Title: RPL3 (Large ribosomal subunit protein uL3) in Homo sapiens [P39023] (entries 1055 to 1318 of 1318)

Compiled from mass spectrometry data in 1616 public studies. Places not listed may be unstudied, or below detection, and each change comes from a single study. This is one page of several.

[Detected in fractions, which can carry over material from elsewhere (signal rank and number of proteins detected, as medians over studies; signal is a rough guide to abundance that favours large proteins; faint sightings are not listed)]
* SU-DHL-5 cells, chromatin: #340 of 3400 (1 study)
* induced pluripotent stem cells, mitochondria-enriched membranes: #340 of 3300 (1 study)
* umbilical vein endothelial cells, mitochondria (Homo sapiens with Acinetobacter baumannii): #300 of 2600 (1 study)
* fibroblasts, cytosol (Homo sapiens with Murine respirovirus): #460 of 5900 (1 study)
* NB-EBC1 cells, plasma membrane: #430 of 5000 (1 study)
* SK-N-AS cells, plasma membrane: #400 of 4400 (1 study)
* U2OS cells, nucleus: #340 of 3100 (1 study)
* myeloma plasma cells, cell surface: #280 of 2000 (1 study)
* pancreatic stellate cells, culture medium: #280 of 2100 (1 study)
* gastric mucus, mucus: #200 of 970 (1 study)
* Jurkat cells, nucleus: #280 of 1900 (1 study)
* K562 cells, lysosomal insoluble fraction: #380 of 3600 (1 study)
* cerebral cortex, sarkosyl-insoluble fraction: #270 of 1800 (1 study)
* HUVEC, extracellular matrix deposit: #260 of 1700 (1 study)
* K562 cells, lysosomes: #390 of 3700 (1 study)
* REH cells, nucleus: #240 of 1400 (1 study)
* blood plasma, extracellular vesicles: #200 of 930 (1 study)
* umbilical vein endothelial cells, mitochondria: #350 of 2900 (1 study)
* THP-1 macrophages, culture medium: #170 of 700 (2 studies, 69 to 280)
* HPDE6-C7 cells, cell-derived extracellular matrix: #160 of 570 (1 study)
* HL-60 cells, SMA-resistant membranes: #250 of 1400 (1 study)
* PLB-985 cells, extracellular vesicles: #260 of 1500 (1 study)
* PLB-985 cells, extracellular vesicles (Homo sapiens with Aspergillus fumigatus): #270 of 1500 (1 study)
* skin, soluble ECM extract: #180 of 700 (1 study)
* nasal epithelial cells, mucus: #440 of 4000 (1 study)
* SK-OV-3 cells, extracellular vesicles: #240 of 1200 (1 study)
* skin, amyloid fibril extract: #310 of 1900 (1 study)
* MCF10A cells, extracellular vesicles: #260 of 1300 (2 studies, 120 to 400)
* HEK293T cells, culture medium: #290 of 1600 (1 study)
* C91/PL cells, virions (Homo sapiens with Human T-lymphotropic virus 1): #340 of 2100 (1 study)
* U2OS cells, SDS-insoluble fraction: #240 of 1000 (1 study)
* T24 cells, extracellular matrix: #220 of 880 (1 study)
* trophectoderm stem cells, extracellular vesicles: #360 of 2300 (1 study)
* HaCaT cells, culture medium: #270 of 1300 (1 study)
* CD4+ T cells, extracellular vesicles: #240 of 1000 (1 study)
* trophectoderm stem cells, cell surface: #240 of 1000 (1 study)
* substantia nigra, neuromelanin granules: #320 of 1800 (1 study)
* fetal cortex cerebroids, insoluble extracellular matrix fraction: #390 of 2500 (1 study)
* spinal cord, synaptoneurosomes: #580 of 5500 (1 study)
* fetal cortex cerebroids, cellular CHAPS-soluble fraction: #410 of 2700 (1 study)
* neuroblastoma tumoroids, culture medium: #280 of 1200 (1 study)
* keratinocytes, integrin adhesion complexes: #300 of 1500 (1 study)
* fibroblasts, mitochondria: #390 of 2300 (1 study)
* cardiac progenitor cells, extracellular vesicles: #260 of 1100 (1 study)
* foreskin fibroblasts, nucleus: #540 of 4500 (1 study)
* AGS cells, extracellular vesicles: #310 of 1400 (1 study)
* U2OS cells, mitochondria-enriched membranes: #510 of 3900 (1 study)
* IMR-90 cells, lysosomes: #300 of 1300 (1 study)
* HBEC34-KT cells, culture medium: #590 of 5000 (1 study)
* MDS-L cells, nucleus: #420 of 2400 (1 study)
* retinal pigment epithelium, mitochondria-enriched fraction: #550 of 4100 (1 study)
* HCC4018 cells, culture medium: #330 of 1500 (1 study)
* regulatory T cells, extracellular vesicles: #250 of 840 (1 study)
* MDA-MB-231 cells, sheddome supernatant: #390 of 2100 (1 study)
* NCI-H2081 cells, culture medium: #330 of 1400 (1 study)
* PANC-1 cells, cell surface: #330 of 1400 (1 study)
* glomerulus, extracellular matrix-enriched fraction: #290 of 1100 (1 study)
* HepG2 cells, mitochondria: #360 of 1700 (1 study)
* brain microvascular endothelial cells, extracellular vesicles: #420 of 2200 (2 studies, 120 to 710)
* retina, extracellular vesicles: #320 of 1300 (1 study)
* monocyte-derived macrophages, culture medium: #270 of 930 (1 study)
* K562 cells, mitochondria: #510 of 3100 (1 study)
* Expi293F cells, extracellular vesicles: #490 of 2900 (1 study)
* HF-TERT fibroblasts, cell surface (Homo sapiens with human cytomegalovirus): #380 of 1700 (1 study)
* K562 cells, NP-40-soluble fraction: #680 of 5400 (1 study)
* skin, cellular extract: #370 of 1500 (1 study)
* AGS cells, extracellular vesicles (Homo sapiens with Helicobacter pylori): #380 of 1600 (1 study)
* fibroblasts, mitochondria-enriched membranes: #540 of 3100 (1 study)
* HEK293T cells, lysosomes: #510 of 2700 (1 study)
* cerebral cortex, synaptoneurosomes: #710 of 5400 (1 study)
* circulating angiogenic cells, culture medium: #330 of 1100 (1 study)
* HD-MB03 cells, nucleus: #460 of 2200 (1 study)
* SH-SY5Y cells, mitochondria: #540 of 3000 (1 study)
* retina, lysis buffer extract: #680 of 4400 (1 study)
* MDA-MB-231 cells, membranes: #670 of 4300 (1 study)
* Caco-2 cells, culture medium: #480 of 2000 (1 study)
* HEK293T cells, mitochondria: #590 of 2800 (2 studies, 500 to 670)
* pancreatic stellate cells, cell surface: #460 of 1800 (1 study)
* bronchoalveolar lavage fluid, depleted of abundant proteins: #470 of 1700 (1 study)
* HEK293 cells, soluble fraction: #760 of 4300 (1 study)
* A549 cells, early endosomes (Homo sapiens with Influenza A virus): #1000 of 7400 (1 study)
* HEK293 cells, culture medium: #580 of 2500 (1 study)
* SHEP21N cells, membranes: #690 of 3200 (1 study)
* MIHA cells, extracellular vesicles: #520 of 1800 (1 study)
* ascites, extracellular vesicles: #670 of 2900 (1 study)
* angular gyrus, Sarkosyl-soluble fraction: #820 of 4000 (1 study)
* liver, RIPA-soluble fraction: #650 of 2200 (1 study)
* ASC52telo cells, extracellular vesicles: #850 of 3700 (1 study)
* pancreatic ductal adenocarcinoma cells, secretome: #780 of 3100 (1 study)
* MIA PaCa-2 cells, culture medium: #730 of 2600 (2 studies, 710 to 740)
* HEK293 cells, chromatin: #1000 of 4500 (1 study)
* hippocampus, RIPA buffer extract: #1200 of 4200 (1 study)
* SW480 cells, culture medium: #1400 of 5100 (1 study)
* A549 cells, late endosomes (Homo sapiens with Influenza A virus): #1700 of 7200 (1 study)
* angular gyrus, sarkosyl-insoluble fraction: #2200 of 7500 (1 study)

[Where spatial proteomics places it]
* ribosome: U2OS cells, SGBS adipocytes, THP-1 cells, iNeurons, CFBE41o- cells
* nucleus: NCI-H1568 cells, NCI-H1975 cells, NCI-H2009 cells, NCI-H727 cells, MRC-5 cells, fibroblasts

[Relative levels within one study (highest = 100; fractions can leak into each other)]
* PC-3 cells 100, RERF-LC-KJ cells 29, ABC-1 cells 9
* induced pluripotent stem cells 100, neural progenitor cells 58, cortical neurons 37
* BEL-1 cells cell surface 100, KOPN-8 cells cell surface 89, RS4;11 cells cell surface 74, TOM-1 cells cell surface 63, down to SEM cells cell surface 47
* SU.86.86 cells 100, KYSE-270 cells 76, TT cells 42, COR-L24 cells 33
* fractions of trophectoderm stem cells: nanovesicles 100, whole 49, extracellular vesicles 45
* MIA PaCa-2 cells 100, PANC-1 cells 71, Panc 10.05 cells 70, SW1990 cells 68, down to AsPC-1 cells 55
* pancreatic stellate cells 100, PANC-1 and stellate cell co-culture 13, PANC-1 cells 11
* pancreatic stellate cells 100, PANC-1 cells 36, PANC-1 and stellate cell co-culture 24
* bone marrow reticulocytes 100, reticulocytes 1
* fractions of HEK293T cells: microsomes 100, whole 20, REEP5-positive ER membrane vesicles 17
* fractions of HEK293T cells: microsomes 100, SEC61b-positive ER membrane vesicles 24, whole 13
* fractions of MDA-MB-231 cells: small extracellular vesicles 100, blebbisomes 55, motile vesicles 37, large extracellular vesicles 29

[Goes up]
* human 22Rv1 prostate cancer cells; PeS-9 (4 µM, 48 h) vs DMSO vehicle: 1.6× (n=3)
* primary B cells isolated from human peripheral blood and cultured; EBV infection (2 days) vs uninfected: 1.5× (n=3)
* primary B cells isolated from human peripheral blood and cultured; EBV infection (4 days) vs uninfected: 1.6× (n=3)
* primary B cells isolated from human peripheral blood and cultured; EBV infection (7 days) vs uninfected: 1.4× (n=3)
* primary B cells isolated from human peripheral blood and cultured; EBV infection (14 days) vs uninfected: 1.4× (n=3)
* primary B cells isolated from human peripheral blood and cultured; EBV infection (28 days) vs uninfected: 1.4× (n=3)
* human bone marrow reticulocytes vs human circulating reticulocytes isolated from peripheral blood; bone marrow (immature) reticulocytes vs circulating reticulocytes: 76× (n=4)
* surgically resected breast tissue from patients with triple-negative breast cancer; triple-negative breast tumor vs matched adjacent non-tumor tissue: 1.9× (n=9)
* human BxPC-3 pancreatic ductal adenocarcinoma cells; RS-35d (20 µM, 24 h) vs DMSO vehicle: 1.7× (n=3)
* primary chronic lymphocytic leukemia B cells from peripheral blood of patients, cultured ex vivo; 48 h after BCR stimulation vs before stimulation: 3.5× (n=6)
* primary chronic lymphocytic leukemia B cells from peripheral blood of patients, cultured ex vivo; 96 h after BCR stimulation vs before stimulation: 8.7× (n=6)
* mitochondria isolated from human HEK293 cells; GTPBP8 knockout vs wild type: 1.6× (n=3)
* human HEK293T cells; MG132 vs DMSO in cysteine-free medium: 2.1× (n=4)
* human HT-29 colorectal adenocarcinoma cells; 50 µM mitragynine (24 h) vs DMSO vehicle: 1.7× (n=5)
* human Huh7 hepatoma cells; MERS-CoV infection (24 h) vs mock: 1.5× (n=3)
* small extracellular vesicles from the supernatant of human iPSC-derived astrocytes; JC polyomavirus infection (day 14) vs mock infection: 2.5× (n=4)
* small extracellular vesicles from the supernatant of human iPSC-derived astrocytes; JC polyomavirus infection (day 21) vs mock infection: 3.1× (n=4)
* small extracellular vesicles from the supernatant of human iPSC-derived astrocytes; JC polyomavirus infection (day 28) vs mock infection: 2.4× (n=4)
* formalin-fixed paraffin-embedded kidney explant tissue from humans; diabetic kidney disease vs non-diseased kidney: 1.7× (n=5)
* RIPA-insoluble protein fraction of human liver tissue; severe alcohol-related hepatitis vs healthy liver: 2.8× (n=11)
* RIPA-insoluble protein fraction of human liver tissue; severe alcohol-related hepatitis vs alcohol-related cirrhosis: 2.1× (n=11)
* membrane proteins from human lung adenocarcinoma cell lines; CL1-5 cell line vs CL1-0 cell line: 1.6× (n=3)
* WHO grade I meningioma tumour tissue from patients; formalin-fixed paraffin-embedded vs fresh frozen preservation: 1.5× (n=8)
* conditioned medium of immortalized Duchenne muscular dystrophy human myotubes; TGFb1 (20 ng/ml, 5 h) vs untreated, both with control siRNA: 2.7× (n=3)
* human PC3 prostate cancer cells; 10 µM KBU2046 (72 h) vs DMSO vehicle: 2.9× (n=3)
* human induced pluripotent stem cell-derived retinal pigment epithelium monolayers; 48 h after enzymatic dissociation vs undissociated monolayer: 1.5× (n=3)
* skin biopsies of human volunteers and psoriasis patients; psoriatic lesional skin vs healthy skin: 1.8× (n=5)
* skin biopsies of human volunteers and psoriasis patients; lesional vs normally looking skin of psoriasis patients: 1.8× (n=5)
* XRNAX interphase extracts from KSHV-infected human TREx-BCBL1-RTA cells; lytic reactivation vs latent, both UV-crosslinked: 1.6× (n=2)

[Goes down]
* human AC16 cardiomyocyte cell line cells; shRPL3 with RPL3L expression vs parental RPL3-expressing cells, both with doxycycline for 8 days: 1.5× (n=3)
* extracellular vesicles isolated from human amniotic fluid; term vs second trimester gestation: 2.2× (n=6)
* primary human brain astrocytes cultured from healthy cortical tissue; HIV-1 and SARS-CoV-2 co-infection vs mock: 1.4× (n=3)
* chromatin fraction of human BLaER1 cells; 24 h after induction vs uninduced, both DMSO vehicle: 1.5× (n=3)
* brain organoids derived from human induced pluripotent stem cells; prototypic OROV BeAn infection vs mock: 2.2× (n=3)
* brain organoids derived from human induced pluripotent stem cells; novel reassortant OROV infection vs mock: 1.9× (n=3)
* chronically stimulated human primary CD8+ T cells expanded in culture; TWS119 (7 µmol/L) vs DMSO: 3.3× (n=3)
* human cerebral organoids derived from stem cells; day 43 vs day 0 of differentiation: 1.6× (n=4)
* human cerebral organoids derived from stem cells; day 70 vs day 0 of differentiation: 1.9× (n=4)
* human cerebral organoids derived from stem cells; day 120 vs day 0 of differentiation: 1.9× (n=4)
* cultured human cells; FBL knockdown vs scrambled control, 96 h: 1.4× (n=3)
* human neural stem cells differentiated in culture for 14 days vs human neural stem cells in culture; 14 days of differentiation (PBS) vs undifferentiated: 1.8× (n=3)
* human neocortex-derived neuroepithelial stem cell cultures; 30 days of differentiation vs undifferentiated stem cells: 1.8× (n=3)
* human neocortex-derived neuroepithelial stem cell cultures; 60 days of differentiation vs undifferentiated stem cells: 1.7× (n=3)
* human neocortex-derived neuroepithelial stem cell cultures; 90 days of differentiation vs undifferentiated stem cells: 2× (n=3)
* embryoid bodies differentiated from human HS980 embryonic stem cells vs human HS980 embryonic stem cells; embryoid body differentiation vs undifferentiated stem cells: 1.3× (n=3)
* microdissected parenchymal regions of pancreas from pancreatic ductal adenocarcinoma patients; neoplastic parenchyma vs histologically healthy acinar parenchyma: 2.4× (n=9)
* secretome of human fallopian tube secretory epithelial cells expanded in culture from tubal tissue; 5 µM clomiphene citrate (24 h) vs untreated: 1.6× (n=3)
* crude chromatin fraction of human HEK293 cells; heat shock vs control: 1.7× (n=3)
* human induced pluripotent stem cells undergoing hepatogenic differentiation; day 12 of hepatogenic differentiation vs day 0 undifferentiated: 2.1× (n=4)
* human induced pluripotent stem cells undergoing hepatogenic differentiation; day 12 of HC3X differentiation vs day 0 undifferentiated: 2.1× (n=4)
* human induced pluripotent stem cells undergoing hepatogenic differentiation; day 20 of HC3X differentiation vs day 0 undifferentiated: 2.3× (n=4)
* secreted proteins in serum-free conditioned medium of human HS-5 bone marrow stromal cells; LYN knockout vs wild type: quantified only in LYN WT (n=3)
* human hTERT RPE-1 retinal pigment epithelial cells; ionizing radiation-induced senescence vs proliferating cells: 1.5× (n=4)
* polysomes isolated from human Huh7 cells; poliovirus (3 h) vs mock: 2.5× (n=3)
* polysomes isolated from human Huh7 cells; poliovirus (4 h) vs mock: 1.9× (n=3)
* human imBMEP-A immortalized bone marrow erythroid progenitor cells; day 7 vs day 0 of differentiation: 1.9× (n=8)
* human hiPSC-derived Ngn2-induced neurons vs human hiPSCs; Ngn2-induced neurons (18 days) vs hiPSCs: 2.8× (n=2)
* H9 human embryonic stem cells differentiating into induced neurons by NGN2 induction; day 1 vs day 0 of neuronal differentiation: 1.3× (n=2)
* H9 human embryonic stem cells differentiating into induced neurons by NGN2 induction; day 2 vs day 0 of neuronal differentiation: 1.6× (n=2)
* H9 human embryonic stem cells differentiating into induced neurons by NGN2 induction; day 4 vs day 0 of neuronal differentiation: 2× (n=2)
* H9 human embryonic stem cells differentiating into induced neurons by NGN2 induction; day 6 vs day 0 of neuronal differentiation: 2.2× (n=2); this study has 3 more such comparisons
* human iPSC-derived NGN2-induced glial-free excitatory neurons (igNeurons) differentiated from iPSCs; 9 days of differentiation vs undifferentiated iPSCs: 3.9× (n=3)
* human iPSC-derived NGN2-induced glial-free excitatory neurons (igNeurons) differentiated from iPSCs; day 40 neurons vs undifferentiated iPSCs: 5.7× (n=3)
* human iPSC-derived cells carrying doxycycline-inducible NGN2, cultured feeder-free; day 7 of neuronal induction vs undifferentiated iPSCs: 1.7× (n=3)
* human iPSC-derived cells carrying doxycycline-inducible NGN2, cultured feeder-free; day 14 of neuronal induction vs undifferentiated iPSCs: 1.6× (n=3)
* human induced pluripotent stem cells differentiated into keratinocytes in culture; day 17 of differentiation vs day 0: 1.5× (n=5)
* human KOLF2.1J iPSCs differentiated into neurons in culture; day 7 of neuronal differentiation vs undifferentiated iPSCs: 1.5× (n=5)
* human KOLF2.1J iPSCs differentiated into neurons in culture; day 10 of neuronal differentiation vs undifferentiated iPSCs: 1.8× (n=5)
* human KOLF2.1J iPSCs differentiated into neurons in culture; day 14 of neuronal differentiation vs undifferentiated iPSCs: 2.1× (n=5)
* human KOLF2.1J iPSCs differentiated into neurons in culture; day 21 of neuronal differentiation vs undifferentiated iPSCs: 2.2× (n=5)
* human KOLF2.1J iPSCs differentiated into neurons in culture; day 28 of neuronal differentiation vs undifferentiated iPSCs: 2.4× (n=5)
* human Ff-I01 iPSCs differentiated into hepatocyte-like cells in 2D culture; day 7 of differentiation vs day 0 iPSCs: 1.8× (n=3)
* human Ff-I01 iPSCs differentiated into hepatocyte-like cells in 2D culture; day 13 of differentiation vs day 0 iPSCs: 1.5× (n=3)
* human Ff-I01 iPSCs differentiated into hepatocyte-like cells in 2D culture; day 17 of differentiation vs day 0 iPSCs: 1.6× (n=2)
* human LUHMES cells differentiated towards neurons in culture; day 15 of differentiation vs day 0, wild type: 2.4× (n=3)
* human MDA-MB-231 breast cancer cells; palbociclib (7 days) vs DMSO, in serum-containing medium: 1.6× (n=2)
* serum-free culture medium of human MDA-MB-231 breast cancer cells; palbociclib (7 days) vs DMSO: 2× (n=3)
* human MDA-MB-231 breast cancer cells vs human MCF-10A breast epithelial cells; MDA-MB-231 triple-negative breast cancer cells vs non-tumorigenic MCF-10A cells: 1.6× (n=9)
* extracellular vesicles secreted by human MOLM-14 acute myeloid leukemia cells; 100 nM crenolanib vs DMSO control: 3.2× (n=3)
* extracellular vesicles secreted by human MOLM-14 acute myeloid leukemia cells; 10 nM crenolanib plus 50 nM HPI-1 vs DMSO control: 3.1× (n=3)
* human iPSC-derived patterned motor neurons; differentiation time point 10 vs time point 1: 1.9× (n=2)
* neural progenitor cells differentiated from human induced pluripotent stem cells vs human induced pluripotent stem cells; neural progenitor cells vs pluripotent stem cells: 1.7× (n=6)
* iPSC-derived neural stem cells from human donors; 3D neurosphere culture vs 2D monolayer culture: 1.5× (n=5)
* 3D neural stem cell spheroids derived from human SBAD2 iPSCs by neural induction vs human SBAD2 induced pluripotent stem cells; day 21 neural stem cells vs day 0 iPSCs: 1.9× (n=5)
* formalin-fixed paraffin-embedded pancreas tissue from people; acinar cell carcinoma vs normal: 2.1× (n=9)
* formalin-fixed paraffin-embedded pancreas tissue from people; pancreatoblastoma vs normal: 2.4× (n=9)
* formalin-fixed paraffin-embedded pancreas tissue from people; pancreatic ductal adenocarcinoma vs normal: 3.4× (n=9)
* human PaTu-8902 pancreatic cancer cells; 5 uM brequinar (24 h) vs DMSO: 1.5× (n=3)
* human PaTu-8902 pancreatic cancer cells; 500 nM brequinar (7 days) vs DMSO: 1.5× (n=3)
* human PaTu-8902 pancreatic cancer cells; 5 uM brequinar (7 days) vs DMSO: 2.4× (n=3)
* human PaTu-8988T pancreatic cancer cells; 5 uM brequinar (24 h) vs DMSO: 1.4× (n=3)
* human RC-K8 lymphoma cell clones; ZNF217 knockout vs wild type: 1.3× (n=4)
* human ReNcell neural stem cells differentiated into neurons; day 3 vs day 0 of neuronal induction, 2D culture: 1.4× (n=2)
* human ReNcell neural stem cells differentiated into neurons; day 8 vs day 0 of neuronal induction, 2D culture: 1.5× (n=2)
* human ReNcell neural stem cells differentiated into neurons; day 18 vs day 0 of neuronal induction, 2D culture: 1.5× (n=2)
* human SH-SY5Y neuroblastoma cells; differentiated vs undifferentiated, wild type: 1.6× (n=3)
* human SH-SY5Y neuroblastoma cells; retinoic acid in 10% FBS for 6 days vs undifferentiated: 1.8× (n=3)
* human SH-SY5Y neuroblastoma cells; retinoic acid then retinoic acid plus TPA in 10% FBS for 6 days vs undifferentiated: 1.9× (n=3)
* human SH-SY5Y neuroblastoma cells; retinoic acid in 3% FBS for 6 days vs undifferentiated: 1.7× (n=3)
* human SH-SY5Y neuroblastoma cells; retinoic acid then retinoic acid plus TPA in 3% FBS for 6 days vs undifferentiated: 1.6× (n=3)
* human SKOV3-IP1 ovarian cancer cells; 500 nM decitabine vs untreated: 1.6× (n=3)
* sonicate fluid from arthroplasty components removed at revision surgery from people; periprosthetic joint infection vs non-infectious arthroplasty failure: 1.7× (n=24)
* postoperative abdominal drain fluid from patients after pancreatic surgery; postoperative leakage vs no leakage, day 3 after surgery: 1.7× (n=14)
* human SW620 colorectal cancer cells; oxaliplatin vs untreated, both with scramble siRNA: 2.2× (n=3)
* human SW620 colorectal cancer cells; oxaliplatin vs untreated, both with OGT knockdown: 2.1× (n=3)
* human U1 promonocytic cells latently infected with HIV-1; DON vs untreated: 1.4× (n=3)
* human U1 promonocytic cells latently infected with HIV-1; DON plus prostratin vs untreated: 1.5× (n=3)
* culture supernatant of human U937 cells; IDN-6556 added to TNF plus Smac mimetic (3 h): 1.8× (n=4)
* culture supernatant of human U937 cells; TNF plus Smac mimetic plus IDN-6556 (7 h) vs untreated: 1.8× (n=4)
* human U937 promonocytic cells; DON vs untreated: 1.3× (n=3)
* human U937 promonocytic cells; DON plus prostratin vs untreated: 1.4× (n=3)
* urothelial bladder cancer tissue from patients; stage T1 grade 2-3 vs stage Ta grade 1 tumours: 1.6× (n=6)
* urothelial bladder cancer tissue from patients; stage T2-T3 grade 3 vs stage Ta grade 1 tumours: 2.9× (n=6)
* tissue-engineered human veins; reconditioning with whole blood vs decellularized: 1.3× (n=15)
* human WI-38 fibroblast cells; aging vs control: 1.4×

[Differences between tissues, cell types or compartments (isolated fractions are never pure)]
* Homo sapiens A549 cells; late vs early endosomes, infected without amphotericin B: 1.9× lower (n=3)
* Homo sapiens cardiac progenitor cells extracellular vesicles; P1 subpopulation vs unfractionated bulk sEVs: 2.8× lower (n=4)
* small extracellular vesicles from human cardiac progenitor cell cultures, SEC-separated; P1 vs P2 subpopulation: 2.2× lower (n=4)
* Homo sapiens CD4+ T cells; nucleus vs cytosol, resting cells: 2.2× lower (n=3)
* Homo sapiens CD4+ T cells; membrane/organelle fraction vs cytosol, resting cells: 2× lower (n=3)
* cortical brain tissue of healthy adult humans; isolated cerebral vessels vs bulk cortical tissue: 2.3× higher (n=4)
* Homo sapiens cultured cells; nucleus vs cytoplasm in mock-infected cells: 2.1× higher (n=4)
* conditioned medium of human DiFi colorectal cancer cells; exomeres vs extracellular vesicle pellet, 2D culture: 4.3× lower (n=3)
* conditioned medium of human DiFi colorectal cancer cells; supermeres vs extracellular vesicle pellet, 2D culture: 21× lower (n=3)
* conditioned medium of human DiFi colorectal cancer cells; exomeres vs extracellular vesicle pellet, 3D culture: 18× lower (n=3)
* conditioned medium of human DiFi colorectal cancer cells; supermeres vs extracellular vesicle pellet, 3D culture: quantified only in EV pellet 3D (n=3)
* conditioned medium of human DiFi colorectal cancer cells grown in a 3D hollow-fiber bioreactor; non-vesicular fraction vs small EVs: quantified only in Non-vesicular (n=4)
* laser-capture microdissected formalin-fixed lung tissue from humans; fibroblastic foci vs IPF alveoli: 2.8× higher (n=12)
* Homo sapiens HEK293F cells; nuclear fraction vs cytoplasmic fraction: 1.8× lower (n=4)
* human HEK293T cells expressing cleavable epitope-tagged REEP5; microsomes vs cell lysate: 4.8× higher (n=3)
* human HEK293T cells expressing cleavable epitope-tagged SEC61b; microsomes vs cell lysate: 7.6× higher (n=3)
* Homo sapiens; low-density vs normal-density neutrophils, both from G-CSF-treated donors: 5.2× higher (n=6)
* Homo sapiens; low-density vs normal-density neutrophils, both after surgery: 5.5× higher (n=4)
* extracellular vesicles from human MDA-MB-231 breast cancer cells; MoVes vs small EVs: 2.5× lower (n=3)
* human neural stem cells; nucleus vs whole cell input: 1.6× lower (n=4)
* human neural stem cells; nucleus vs cytosol: 1.7× lower (n=4)
* Homo sapiens; islets vs exocrine tissue, non-pregnant: 2.4× lower (n=6)
* Homo sapiens; stroma vs tumor epithelium: 2.6× lower (n=15)
* Homo sapiens; PC3 vs 22RV1 cells, both vehicle controls in full medium: 2.2× higher (n=2)
* Homo sapiens; skull vs pelvis: 1.6× lower (n=15)
* human SW480 colorectal cancer cells; small extracellular vesicles vs cell lysate: 4.2× lower (n=3)
* human SW480 colorectal cancer cells; large extracellular vesicles vs cell lysate: 4.8× lower (n=3)
* human SW620 colorectal cancer cells; small extracellular vesicles vs cell lysate: 34× lower (n=3)
* human SW620 colorectal cancer cells; large extracellular vesicles vs cell lysate: 4.7× lower (n=3)
* Homo sapiens; visceral vs subcutaneous adipose tissue: 1.5× higher (n=32)

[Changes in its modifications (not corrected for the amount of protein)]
* S13 phosphorylation (P39023): human hepatocellular carcinoma cells, phosphopeptide-enriched; glucagon vs vehicle: quantified only in glucagon (n=4)
* S13 phosphorylation (P39023): human pancreatic ductal adenocarcinoma cells; copanlisib (24 h) vs vehicle control (24 h): 2.3× higher (n=3)
* S13 phosphorylation (P39023): human pancreatic ductal adenocarcinoma cells; copanlisib plus subasumstat (24 h) vs vehicle control (24 h): 2.6× higher (n=3)
* S13 phosphorylation (P39023): human retinal pigment epithelial cells; USP7 inhibitor (4 h) vs untreated: 2.2× higher (n=2)
* S13 phosphorylation (P39023): human SW-480 colorectal adenocarcinoma cells; LB-100 (4 µM, 12 h) vs untreated: 2.2× higher (n=4)
* Y307 phosphorylation (P39023): human BL-2 Burkitt lymphoma cells; 30 min anti-IgM stimulation vs unstimulated, both with DMSO solvent: 2× higher (n=2)
* Y307 phosphotyrosine (P39023): human TMD8 lymphoma cells expressing BTK; pirtobrutinib vs DMSO in wild-type BTK cells: 1.4× higher (n=2)
* Y307 phosphotyrosine (P39023): human TMD8 lymphoma cells expressing BTK; pirtobrutinib vs DMSO in BTK L528W cells: 1.6× higher (n=3)
* Y323 tyrosine phosphorylation (P39023): human TMD8 B-cell lymphoma cells expressing analog-sensitive CSK-T266G; 3-IB-PP1 (15 min) vs DMSO: 1.7× higher (n=2)
* Y323 tyrosine phosphorylation (P39023): human TMD8 B-cell lymphoma cells expressing analog-sensitive CSK-T266G; 3-IB-PP1 (120 min) vs DMSO: 3.1× higher (n=2)